== Eggerthella lenta Valencia culture supernatant at 47.5 h with 1 mM acetate compared with no added acetate ==

The gut Actinobacterium Eggerthella lenta strain Valencia was grown anaerobically in the defined medium EDM1 with 1 mM acetate or without added acetate, and supernatants were sampled at 47.5 h. E. lenta does not use sugars; the study proposes that it relies on acetate as a carbon source and makes ATP by converting arginine to citrulline and ornithine. Carboxylic acids were measured by targeted LC-MS after 3-nitrophenylhydrazine derivatization.

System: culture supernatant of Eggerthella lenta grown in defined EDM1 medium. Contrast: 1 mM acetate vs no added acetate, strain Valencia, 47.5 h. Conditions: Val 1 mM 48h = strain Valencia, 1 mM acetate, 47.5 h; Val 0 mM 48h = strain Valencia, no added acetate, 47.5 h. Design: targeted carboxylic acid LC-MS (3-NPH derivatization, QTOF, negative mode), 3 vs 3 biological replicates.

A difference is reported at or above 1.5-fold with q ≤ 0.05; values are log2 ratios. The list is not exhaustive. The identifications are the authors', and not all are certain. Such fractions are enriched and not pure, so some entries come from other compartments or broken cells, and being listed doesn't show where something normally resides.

Of 12 compounds compared, 3 were higher and 1 lower in “Val 1 mM 48h” than in “Val 0 mM 48h”.

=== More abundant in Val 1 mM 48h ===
- Isobutyric acid | +1.8, 3/3 agree
- Ornithine | +1.1, 3/3 agree
- Citrulline | +1.0, 3/3 agree

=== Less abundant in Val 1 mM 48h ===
- Arginine | -0.8, 3/3 agree

With acetate, arginine is lower and its products citrulline and ornithine are higher, and isobutyric acid from valine breakdown is also higher. This points to more arginine catabolism and growth when acetate is supplied. Supernatant concentrations were not adjusted for culture density.